Title: Os08g0558000, Os08g0558000 protein, Oryza sativa [A0A0P0XJ66]

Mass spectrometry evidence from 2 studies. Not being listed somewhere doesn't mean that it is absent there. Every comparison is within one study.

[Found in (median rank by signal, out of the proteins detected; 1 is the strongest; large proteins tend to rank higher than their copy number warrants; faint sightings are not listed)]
* shoot [no. 1200 of 4300 (1 study)]
* shoot (Oryza sativa with Rhizoctonia solani) [no. 1200 of 4300 (1 study)]
* seedling [no. 1600 of 4200 (1 study)]